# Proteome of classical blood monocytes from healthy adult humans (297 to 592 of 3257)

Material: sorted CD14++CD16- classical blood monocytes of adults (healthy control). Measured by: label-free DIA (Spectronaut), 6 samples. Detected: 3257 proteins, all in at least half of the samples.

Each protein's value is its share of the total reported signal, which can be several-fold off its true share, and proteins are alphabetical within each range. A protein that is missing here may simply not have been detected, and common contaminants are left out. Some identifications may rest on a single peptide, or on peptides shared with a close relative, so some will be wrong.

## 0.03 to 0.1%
ACADVL (Very long-chain specific acyl-CoA dehydrogenase, mitochondrial) [P49748]; ACTBL2 (Beta-actin-like protein 2) [Q562R1]; AHCY (Adenosylhomocysteinase) [P23526]; ANXA11 (Annexin A11) [P50995]; AP1B1 (AP-1 complex subunit beta-1) [Q10567]; APEX1 (DNA repair nuclease/redox regulator APEX1) [P27695]; API5 (Apoptosis inhibitor 5) [Q9BZZ5]; ARCN1 (Coatomer subunit delta) [P48444]; ARHGAP1 (Rho GTPase-activating protein 1) [Q07960]; ARHGEF1 (Rho guanine nucleotide exchange factor 1) [Q92888]; ARPC3 (Actin-related protein 2/3 complex subunit 3) [O15145]; ARPC5 (Actin-related protein 2/3 complex subunit 5) [O15511]; ATP5PO (ATP synthase peripheral stalk subunit OSCP, mitochondrial) [P48047]; BIN2 (Bridging integrator 2) [Q9UBW5]; BLTP3A (Bridge-like lipid transfer protein family member 3A) [Q6BDS2]; CAND1 (Cullin-associated NEDD8-dissociated protein 1) [Q86VP6]; CAPZA2 (F-actin-capping protein subunit alpha-2) [P47755]; CASP1 (Caspase-1) [P29466]; CAST (Calpastatin) [P20810]; CCT4 (T-complex protein 1 subunit delta) [P50991].
CD14 (Monocyte differentiation antigen CD14) [P08571]; CDC42 (Cell division control protein 42 homolog) [P60953]; CKAP4 (Cytoskeleton-associated protein 4) [Q07065]; CLTA (Clathrin light chain A) [P09496]; CNDP2 (Cytosolic non-specific dipeptidase) [Q96KP4]; COPB1 (Coatomer subunit beta) [P53618]; COPB2 (Coatomer subunit beta') [P35606]; CORO1C (Coronin-1C) [Q9ULV4]; CPVL (Probable serine carboxypeptidase CPVL) [Q9H3G5]; CTSB (Cathepsin B) [P07858]; CTSS (Cathepsin S) [P25774]; CYCS (Cytochrome c) [P99999]; DARS1 (Aspartate--tRNA ligase, cytoplasmic) [P14868]; DBNL (Drebrin-like protein) [Q9UJU6]; DCTN2 (Dynactin subunit 2) [Q13561]; DDOST (Dolichyl-diphosphooligosaccharide--protein glycosyltransferase 48 kDa subunit) [P39656]; DDX3X (ATP-dependent RNA helicase DDX3X) [O00571]; DEK (Protein DEK) [P35659]; DHX15 (ATP-dependent RNA helicase DHX15) [O43143]; DIAPH1 (Protein diaphanous homolog 1) [O60610].
DOCK2 (Dedicator of cytokinesis protein 2) [Q92608]; EIF4A3 (Eukaryotic initiation factor 4A-III) [P38919]; EIF5A (Eukaryotic translation initiation factor 5A-1) [P63241]; ESYT1 (Extended synaptotagmin-1) [Q9BSJ8]; ETFB (Electron transfer flavoprotein subunit beta) [P38117]; EZR (Ezrin) [P15311]; FCN1 (Ficolin-1) [O00602]; FKBP1A (Peptidyl-prolyl cis-trans isomerase FKBP1A) [P62942]; GNB2 (Guanine nucleotide-binding protein G(I)/G(S)/G(T) subunit beta-2) [P62879]; GSTK1 (Glutathione S-transferase kappa 1) [Q9Y2Q3]; GSTO1 (Glutathione S-transferase omega-1) [P78417]; HCLS1 (Hematopoietic lineage cell-specific protein) [P14317]; HNRNPF (Heterogeneous nuclear ribonucleoprotein F) [P52597]; HNRNPUL2 (Heterogeneous nuclear ribonucleoprotein U-like protein 2) [Q1KMD3]; ILF2 (Interleukin enhancer-binding factor 2) [Q12905]; IMMT (MICOS complex subunit MIC60) [Q16891]; LAP3 (Cytosol aminopeptidase) [P28838]; LASP1 (LIM and SH3 domain protein 1) [Q14847]; LMNB2 (Lamin-B2) [Q03252]; LRPPRC (Leucine-rich PPR motif-containing protein, mitochondrial) [P42704].
MDH1 (Malate dehydrogenase, cytoplasmic) [P40925]; MYO1G (Unconventional myosin-Ig) [B0I1T2]; MYOF (Myoferlin) [Q9NZM1]; NNT (NAD(P) transhydrogenase, mitochondrial) [Q13423]; NSF (Vesicle-fusing ATPase) [P46459]; NUMA1 (Nuclear mitotic apparatus protein 1) [Q14980]; PADI4 (Protein-arginine deiminase type-4) [Q9UM07]; PARK7 (Parkinson disease protein 7) [Q99497]; PHB2 (Prohibitin-2) [Q99623]; PPP2R1A (Serine/threonine-protein phosphatase 2A 65 kDa regulatory subunit A alpha isoform) [P30153]; PRAM1 (PML-RARA-regulated adapter molecule 1) [Q96QH2]; PRDX2 (Peroxiredoxin-2) [P32119]; RAB14 (Ras-related protein Rab-14) [P61106]; RAB1A (Ras-related protein Rab-1A) [P62820]; RAB27A (Ras-related protein Rab-27A) [P51159]; RAB2A (Ras-related protein Rab-2A) [P61019]; RAB33B (Ras-related protein Rab-33B) [Q9H082]; RALY (RNA-binding protein Raly) [Q9UKM9]; RAP1A (Ras-related protein Rap-1A) [P62834]; RAP1B (Ras-related protein Rap-1b) [P61224].
RPL15 (Large ribosomal subunit protein eL15) [P61313]; RPL27 (Large ribosomal subunit protein eL27) [P61353]; RPL3 (Large ribosomal subunit protein uL3) [P39023]; RPS15A (Small ribosomal subunit protein uS8) [P62244]; RPS16 (Small ribosomal subunit protein uS9) [P62249]; RPS2 (Small ribosomal subunit protein uS5) [P15880]; RPS28 (Small ribosomal subunit protein eS28) [P62857]; RRBP1 (Ribosome-binding protein 1) [Q9P2E9]; SERPINB8 (Serpin B8) [P50452]; SF3B1 (Splicing factor 3B subunit 1) [O75533]; SF3B2 (Splicing factor 3B subunit 2) [Q13435]; SH3BGRL (Adapter SH3BGRL) [O75368]; SLC25A3 (Solute carrier family 25 member 3) [Q00325]; SNRNP200 (U5 small nuclear ribonucleoprotein 200 kDa helicase) [O75643]; SNRNP70 (U1 small nuclear ribonucleoprotein 70 kDa) [P08621]; SRSF7 (Serine/arginine-rich splicing factor 7) [Q16629]; STXBP2 (Syntaxin-binding protein 2) [Q15833]; TPD52L2 (Tumor protein D54) [O43399]; TPI1 (Triosephosphate isomerase) [P60174]; TPP1 (Tripeptidyl-peptidase 1) [O14773].
TRIM28 (Transcription intermediary factor 1-beta) [Q13263]; TUBA4A (Tubulin alpha-4A chain) [P68366]; U2AF2 (Splicing factor U2AF 65 kDa subunit) [P26368]; VASP (Vasodilator-stimulated phosphoprotein) [P50552]; VAT1 (Synaptic vesicle membrane protein VAT-1 homolog) [Q99536]; VPS35 (Vacuolar protein sorting-associated protein 35) [Q96QK1]; WAS (Actin nucleation-promoting factor WAS) [P42768].

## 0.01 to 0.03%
ACAA2 (3-ketoacyl-CoA thiolase, mitochondrial) [P42765]; ACAT1 (Acetyl-CoA acetyltransferase, mitochondrial) [P24752]; ADA2 (Adenosine deaminase 2) [Q9NZK5]; AIF1 (Allograft inflammatory factor 1) [P55008]; AIFM1 (Apoptosis-inducing factor 1, mitochondrial) [O95831]; ALOX5 (Polyunsaturated fatty acid 5-lipoxygenase) [P09917]; ALYREF (THO complex subunit 4) [Q86V81]; ANP32B (Acidic leucine-rich nuclear phosphoprotein 32 family member B) [Q92688]; ANXA4 (Annexin A4) [P09525]; ANXA7 (Annexin A7) [P20073]; AP2A1 (AP-2 complex subunit alpha-1) [O95782]; ARAP1 (Arf-GAP with Rho-GAP domain, ANK repeat and PH domain-containing protein 1) [Q96P48]; ARHGAP4 (Rho GTPase-activating protein 4) [P98171]; ARHGAP45 (Rho GTPase-activating protein 45) [Q92619]; ARL6IP5 (PRA1 family protein 3) [O75915]; ATP1A1 (Sodium/potassium-transporting ATPase subunit alpha-1) [P05023]; ATP2A2 (Sarcoplasmic/endoplasmic reticulum calcium ATPase 2) [P16615]; ATP5F1C (ATP synthase F(1) complex subunit gamma, mitochondrial) [P36542]; ATP5ME (ATP synthase F(0) complex subunit e, mitochondrial) [P56385]; ATP6V1E1 (V-type proton ATPase subunit E 1) [P36543]; BASP1 (Brain acid soluble protein 1) [P80723]; BCAP31 (B-cell receptor-associated protein 31) [P51572]; BLVRA (Biliverdin reductase A) [P53004]; CAPN1 (Calpain-1 catalytic subunit) [P07384]; CAPN2 (Calpain-2 catalytic subunit) [P17655]; CAPNS1 (Calpain small subunit 1) [P04632]; CBX3 (Chromobox protein homolog 3) [Q13185]; CCAR2 (Cell cycle and apoptosis regulator protein 2) [Q8N163]; CCT5 (T-complex protein 1 subunit epsilon) [P48643]; CCT7 (T-complex protein 1 subunit eta) [Q99832].
CD44 (CD44 antigen) [P16070]; CDC37 (Hsp90 co-chaperone Cdc37) [Q16543]; CORO7 (Coronin-7) [P57737]; COX5B (Cytochrome c oxidase subunit 5B, mitochondrial) [P10606]; COX7A2 (Cytochrome c oxidase subunit 7A2, mitochondrial) [P14406]; CPPED1 (Serine/threonine-protein phosphatase CPPED1) [Q9BRF8]; CYB5R3 (NADH-cytochrome b5 reductase 3) [P00387]; CYBB (NADPH oxidase 2) [P04839]; CYRIB (CYFIP-related Rac1 interactor B) [Q9NUQ9]; DDB1 (DNA damage-binding protein 1) [Q16531]; DDX1 (ATP-dependent RNA helicase DDX1) [Q92499]; DDX39B (Spliceosome RNA helicase DDX39B) [Q13838]; DDX3Y (ATP-dependent RNA helicase DDX3Y) [O15523]; DNAJC13 (DnaJ homolog subfamily C member 13) [O75165]; DNM1L (Dynamin-1-like protein) [O00429]; DNM2 (Dynamin-2) [P50570]; DOCK8 (Dedicator of cytokinesis protein 8) [Q8NF50]; DYSF (Dysferlin) [O75923]; ECH1 (Delta(3,5)-Delta(2,4)-dienoyl-CoA isomerase, mitochondrial) [Q13011]; EEF1B2 (Elongation factor 1-beta) [P24534]; EHD1 (EH domain-containing protein 1) [Q9H4M9]; EIF3C (Eukaryotic translation initiation factor 3 subunit C) [Q99613]; EIF3L (Eukaryotic translation initiation factor 3 subunit L) [Q9Y262]; ELANE (Neutrophil elastase) [P08246]; ELAVL1 (ELAV-like protein 1) [Q15717]; ELMO1 (Engulfment and cell motility protein 1) [Q92556]; EPRS1 (Bifunctional glutamate/proline--tRNA ligase) [P07814]; ERAP1 (Endoplasmic reticulum aminopeptidase 1) [Q9NZ08]; ERH (Enhancer of rudimentary homolog) [P84090]; ETFA (Electron transfer flavoprotein subunit alpha, mitochondrial) [P13804].
FABP5 (Fatty acid-binding protein 5) [Q01469]; FASN (Fatty acid synthase) [P49327]; FBP1 (Fructose-1,6-bisphosphatase 1) [P09467]; FGA (Fibrinogen alpha chain) [P02671]; FGB (Fibrinogen beta chain) [P02675]; FGR (Tyrosine-protein kinase Fgr) [P09769]; FH (Fumarate hydratase, mitochondrial) [P07954]; FLII (Protein flightless-1 homolog) [Q13045]; FLOT2 (Flotillin-2) [Q14254]; FUS (RNA-binding protein FUS) [P35637]; GAA (Lysosomal alpha-glucosidase) [P10253]; GCA (Grancalcin) [P28676]; GMFG (Glia maturation factor gamma) [O60234]; GNS (N-acetylglucosamine-6-sulfatase) [P15586]; H2AC21 (Histone H2A type 2-B) [Q8IUE6]; HCK (Tyrosine-protein kinase HCK) [P08631]; HLA-B (HLA class I histocompatibility antigen, B alpha chain) [P01889]; HNRNPA0 (Heterogeneous nuclear ribonucleoprotein A0) [Q13151]; HNRNPH3 (Heterogeneous nuclear ribonucleoprotein H3) [P31942]; HSD17B10 (3-hydroxyacyl-CoA dehydrogenase type-2) [Q99714]; HSD17B4 (Peroxisomal multifunctional enzyme type 2) [P51659]; HSP90AB4P (Putative heat shock protein HSP 90-beta 4) [Q58FF6]; HSPA4 (Heat shock 70 kDa protein 4) [P34932]; HSPE1 (10 kDa heat shock protein, mitochondrial) [P61604]; HYOU1 (Hypoxia up-regulated protein 1) [Q9Y4L1]; ICAM3 (Intercellular adhesion molecule 3) [P32942]; ILK (Scaffold protein ILK) [Q13418]; ITGAL (Integrin alpha-L) [P20701]; LBR (Delta(14)-sterol reductase LBR) [Q14739]; LRRFIP1 (Leucine-rich repeat flightless-interacting protein 1) [Q32MZ4].
LYN (Tyrosine-protein kinase Lyn) [P07948]; MAPK1 (Mitogen-activated protein kinase 1) [P28482]; MAPK14 (Mitogen-activated protein kinase 14) [Q16539]; ME2 (NAD-dependent malic enzyme, mitochondrial) [P23368]; MMRN1 (Multimerin-1) [Q13201]; MRTO4 (mRNA turnover protein 4 homolog) [Q9UKD2]; MT-CO2 (Cytochrome c oxidase subunit 2) [P00403]; NACA (Nascent polypeptide-associated complex subunit alpha, muscle-specific form) [E9PAV3]; NAPA (Alpha-soluble NSF attachment protein) [P54920]; NARS1 (Asparagine--tRNA ligase, cytoplasmic) [O43776]; NASP (Nuclear autoantigenic sperm protein) [P49321]; NCF4 (Neutrophil cytosol factor 4) [Q15080]; NHERF1 (Na(+)/H(+) exchange regulatory cofactor NHE-RF1) [O14745]; NUDT21 (Cleavage and polyadenylation specificity factor subunit 5) [O43809]; OSTF1 (Osteoclast-stimulating factor 1) [Q92882]; PARP1 (Poly [ADP-ribose] polymerase 1) [P09874]; PCBP2 (Poly(rC)-binding protein 2) [Q15366]; PFKL (ATP-dependent 6-phosphofructokinase, liver type) [P17858]; PGM2 (Phosphopentomutase) [Q96G03]; PNP (Purine nucleoside phosphorylase) [P00491]; PPP1CA (Serine/threonine-protein phosphatase PP1-alpha catalytic subunit) [P62136]; PRKAR1A (cAMP-dependent protein kinase type I-alpha regulatory subunit) [P10644]; PRKCD (Protein kinase C delta type) [Q05655]; PRPF19 (Pre-mRNA-processing factor 19) [Q9UMS4]; PSMA1 (Proteasome subunit alpha type-1) [P25786]; PSMC3 (26S proteasome regulatory subunit 6A) [P17980]; PSMD3 (26S proteasome non-ATPase regulatory subunit 3) [O43242]; PSME2 (Proteasome activator complex subunit 2) [Q9UL46]; PUF60 (Poly(U)-binding-splicing factor PUF60) [Q9UHX1]; RAB10 (Ras-related protein Rab-10) [P61026].
RAB1B (Ras-related protein Rab-1B) [Q9H0U4]; RAB32 (Ras-related protein Rab-32) [Q13637]; RAB43 (Ras-related protein Rab-43) [Q86YS6]; RAB5C (Ras-related protein Rab-5C) [P51148]; RAC1 (Ras-related C3 botulinum toxin substrate 1) [P63000]; RHOG (Rho-related GTP-binding protein RhoG) [P84095]; RNPEP (Aminopeptidase B) [Q9H4A4]; RPA1 (Replication protein A 70 kDa DNA-binding subunit) [P27694]; RPL12 (Large ribosomal subunit protein uL11) [P30050]; RPL13 (Large ribosomal subunit protein eL13) [P26373]; RPL14 (Large ribosomal subunit protein eL14) [P50914]; RPL17 (Large ribosomal subunit protein uL22) [P18621]; RPL26 (Large ribosomal subunit protein uL24) [P61254]; RPL27A (Large ribosomal subunit protein uL15) [P46776]; RPL28 (Large ribosomal subunit protein eL28) [P46779]; RPL31 (Large ribosomal subunit protein eL31) [P62899]; RPL35A (Large ribosomal subunit protein eL33) [P18077]; RPL8 (Large ribosomal subunit protein uL2) [P62917]; RPL9 (Large ribosomal subunit protein uL6) [P32969]; RPLP1 (Large ribosomal subunit protein P1) [P05386]; RPS10 (Small ribosomal subunit protein eS10) [P46783]; RPS24 (Small ribosomal subunit protein eS24) [P62847]; RPS25 (Small ribosomal subunit protein eS25) [P62851]; RPS4X (Small ribosomal subunit protein eS4, X isoform) [P62701]; RSU1 (Ras suppressor protein 1) [Q15404]; RTCB (RNA-splicing ligase RtcB homolog) [Q9Y3I0]; RUVBL1 (RuvB-like 1) [Q9Y265]; SARNP (SAP domain-containing ribonucleoprotein) [P82979]; SEC31A (Protein transport protein Sec31A) [O94979]; SEPTIN2 (Septin-2) [Q15019].
SEPTIN7 (Septin-7) [Q16181]; SF3A1 (Splicing factor 3A subunit 1) [Q15459]; SH3BP1 (SH3 domain-binding protein 1) [Q9Y3L3]; SH3KBP1 (SH3 domain-containing kinase-binding protein 1) [Q96B97]; SLC25A24 (Mitochondrial adenyl nucleotide antiporter SLC25A24) [Q6NUK1]; SLC25A5 (ADP/ATP translocase 2) [P05141]; SMC1A (Structural maintenance of chromosomes protein 1A) [Q14683]; SMC3 (Structural maintenance of chromosomes protein 3) [Q9UQE7]; SNRPA1 (U2 small nuclear ribonucleoprotein A') [P09661]; SNRPD2 (Small nuclear ribonucleoprotein Sm D2) [P62316]; SNX1 (Sorting nexin-1) [Q13596]; SNX5 (Sorting nexin-5) [Q9Y5X3]; SRRM2 (Serine/arginine repetitive matrix protein 2) [Q9UQ35]; SRSF3 (Serine/arginine-rich splicing factor 3) [P84103]; SSB (Lupus La protein) [P05455]; STAT1 (Signal transducer and activator of transcription 1-alpha/beta) [P42224]; STX7 (Syntaxin-7) [O15400]; SYK (Tyrosine-protein kinase SYK) [P43405]; TAF15 (TATA-binding protein-associated factor 2N) [Q92804]; TMOD3 (Tropomodulin-3) [Q9NYL9]; TOMM34 (Mitochondrial import receptor subunit TOM34) [Q15785]; TOP1 (DNA topoisomerase 1) [P11387]; TOP2B (DNA topoisomerase 2-beta) [Q02880]; TOR1AIP1 (Torsin-1A-interacting protein 1) [Q5JTV8]; TRIM25 (E3 ubiquitin/ISG15 ligase TRIM25) [Q14258]; TUBB1 (Tubulin beta-1 chain) [Q9H4B7]; TWF2 (Twinfilin-2) [Q6IBS0]; UBE2N (Ubiquitin-conjugating enzyme E2 N) [P61088]; UGGT1 (UDP-glucose:glycoprotein glucosyltransferase 1) [Q9NYU2]; UNC13D (Protein unc-13 homolog D) [Q70J99].
UQCRC2 (Cytochrome b-c1 complex subunit 2, mitochondrial) [P22695]; UQCRFS1 (Cytochrome b-c1 complex subunit Rieske, mitochondrial) [P47985]; USP17L3/USP17L5/USP17L15/… (Ubiquitin carboxyl-terminal hydrolase 17-like protein 3) [A6NCW0]; USP5 (Ubiquitin carboxyl-terminal hydrolase 5) [P45974]; VAMP8 (Vesicle-associated membrane protein 8) [Q9BV40]; VARS1 (Valine--tRNA ligase) [P26640]; WARS1 (Tryptophan--tRNA ligase, cytoplasmic) [P23381]; YBX1 (Y-box-binding protein 1) [P67809]; ZC3H14 (Zinc finger CCCH domain-containing protein 14) [Q6PJT7].